# yobA – Protein YobA, Escherichia coli [P0AA57]

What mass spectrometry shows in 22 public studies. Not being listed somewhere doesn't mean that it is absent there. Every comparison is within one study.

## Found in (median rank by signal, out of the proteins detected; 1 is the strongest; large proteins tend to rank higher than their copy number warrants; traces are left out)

- biofilm	no. 610 of 2400 (1 study)
- cultured cells (Escherichia coli with Escherichia phage hildybeyeler)	no. 940 of 2400 (1 study)
- cultured cells	no. 1100 of 2100 (15 studies, middle half 880 to 1300)

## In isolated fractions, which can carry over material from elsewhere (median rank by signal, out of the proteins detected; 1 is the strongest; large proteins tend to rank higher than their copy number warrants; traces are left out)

- cultured cells, soluble fraction	no. 540 of 2100 (1 study)

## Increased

- norvaline added vs no addition, editing-deficient IleRS with clpB deletion — Escherichia coli K-12 cells — 1.6× (n=4)
- aerobic vs anaerobic growth, wild type — uropathogenic Escherichia coli CFT073 cells grown in MOPS glucose minimal medium — 3.5× (n=3)
- aerobic vs anaerobic growth, wild type — Escherichia coli K-12 MG1655 cells grown in MOPS glucose minimal medium — 3.3× (n=3)
- mnmA deletion vs wild type — Escherichia coli BW25113 cells grown anaerobically in LB with nitrate — 1.6× (n=3)

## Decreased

- hfq deletion vs wild type — Escherichia coli K-12 MG1655 cells grown in Gutnick minimal medium and nitrogen-starved for 24 h — 1.5× (n=3)
- nitroxoline-resistant mutant M1 vs wild type — Escherichia coli ATCC 25922 grown to early stationary phase in Mueller-Hinton broth — 1.8× (n=4)
- 5x rnpA49 amplification vs rnpA49 parent, both at 30 C — Escherichia coli K-12 MG1655 cultures — 1.8× (n=2)
- tolC ybjP double deletion vs wild type, stationary phase — Escherichia coli BW25113 cells grown in Mueller Hinton broth, stationary phase — 2.2× (n=3)